== Rattus norvegicus Wnk3 (Serine/threonine-protein kinase WNK3) [A0A0G2K2Y2] ==

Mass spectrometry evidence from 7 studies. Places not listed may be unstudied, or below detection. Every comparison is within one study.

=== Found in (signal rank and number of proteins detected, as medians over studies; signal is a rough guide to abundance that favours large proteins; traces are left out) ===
Sertoli cells	no. 770 of 4400 (1 study)
spermatocytes	no. 2400 of 4300 (1 study)
INS-1 cells	no. 2900 of 5000 (1 study)
spermatids	no. 2800 of 4200 (1 study)
INS-1E cells	no. 4700 of 10000 (1 study)
hippocampus	no. 4700 of 8500 (2 studies, 4100 to 5400)
spinal cord	no. 4500 of 7100 (1 study)

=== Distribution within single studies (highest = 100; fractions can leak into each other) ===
fractions of INS-1E cells: cytoplasm 100, whole 40, nucleus 29, membranes 16

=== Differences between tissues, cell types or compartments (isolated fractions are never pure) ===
Rattus norvegicus INS-1E cells | cytoplasm vs total lysate | 1.9x higher (n=3)
Rattus norvegicus INS-1E cells | membrane fraction vs total lysate | 2.9x lower (n=3)

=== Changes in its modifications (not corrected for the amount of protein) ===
S1399 phosphorylation (D4A7Z8): differentiated rat L6 myotubes | aripiprazole vs untreated | 1.8x higher (n=4)